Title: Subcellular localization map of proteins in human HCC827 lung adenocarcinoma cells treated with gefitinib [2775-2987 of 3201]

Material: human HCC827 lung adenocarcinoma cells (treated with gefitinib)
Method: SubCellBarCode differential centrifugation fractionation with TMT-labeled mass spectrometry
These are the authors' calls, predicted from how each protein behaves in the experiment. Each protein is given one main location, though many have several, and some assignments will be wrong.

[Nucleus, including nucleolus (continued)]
URB2
USP36
USP42
UTP14A
UTP15
UTP18
UTP20
UTP23
UTP3
UTP6
WDR12
WDR18
WDR3
WDR36
WDR43
WDR46
WDR75
XPC
ZBTB20
ZBTB38
ZC3H11A
ZC3H14
ZC3H3
ZCCHC7
ZCCHC9
ZFP62
ZFR
ZMYND11
ZNF236
ZNF263
ZNF280C
ZNF326
ZNF397
ZNF646
ZNF845
ZNF865

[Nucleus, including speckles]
ACIN1
ADNP
ADNP2
AMOTL1 — annotated in UniProt as cell junction and tight junction
ANKRD11
ARHGAP11A
ARID5B
ARL6IP6
ATF2
ATF7
ATRX
BAHD1
BANP
BCOR
BCORL1
BPTF
BRD9
CBX1
CBX2
CBX5
CCDC71L
CDCA2
CDCA5
CDYL
CEBPB
CHAMP1
CHD4
CHERP — annotated in UniProt as cytoplasm and perinuclear region
CHRAC1
CKAP2 — annotated in UniProt as cytoplasm and cytoskeleton
CLK1
CMSS1
COIL
CPSF2
CREB1
CRNKL1
CSTF1
CSTF3
CTDSPL2
CWC22
CWC25
DDX39A
DDX39B
DDX3X
DDX49
DEDD
DHX15
DHX8
DMAP1
DNMT3A
EHMT1
EHMT2
ESCO1
ESRRA
FANCD2
FBXO28
FOSL2
GATAD2A
HCFC2
HES1
HLTF
HMG20A
HNRNPH1
HNRNPH2
INTS5
JADE1
JRKL
JUN
JUNB
JUND
KANSL3
KAT7
KCTD18
KDM1B
KDM2A
KDM4D
KDM5B
KDM6B
KHDRBS3
KIF20A — annotated in UniProt as Golgi and cytoplasm
KIF22
KIF23
KLHL7
L3MBTL2
LCOR
LCORL
LIMA1 — annotated in UniProt as cytoplasm and cell junction
LMNA
LRIF1
LRWD1
LSM4
MAFF
MAU2
MBD2
MCM3AP
MDC1
MDN1
MEAF6
MGA
MLLT10
MLLT6
MPRIP — annotated in UniProt as cytoplasm and cytoskeleton
MTA1
MTA2
MTA3
MYC
N4BP2L2
NCOA5
NEXN — annotated in UniProt as cytoplasm and cytoskeleton
NFE2L2
NFIC
NFIL3
NFKBIL1
NFYA
NIPBL
NKTR — annotated in UniProt as cell membrane
NOLC1
NSMCE4A
NTHL1
NUMA1
NUP153
NUP50
ORC2
ORC3
ORC4
ORC5
PALB2
PARN
PAXBP1
PCGF1
PDIK1L
PDS5B
PHF1
PHF20
PHF20L1
PHF3
PHF5A
PHRF1
PITX2
PLEKHG3 — annotated in UniProt as cytoplasm and cytoskeleton
PML
POGZ
POLR2A
POLR2E
POLR2G
PPIG
PRDM2
PRR14
PSIP1
PTBP3
RACGAP1
RAD21
RAI14
RANBP2
RBFOX2
RBM12B
RBM17
RBM6
RCC1
REV3L
RIF1
RNF168
RNF169
RNF6
SAMD1
SAP30L
SCAF11
SCAI
SENP1
SENP2
SETD2
SETD5
SF3A1
SF3A2
SF3A3
SF3B1
SF3B2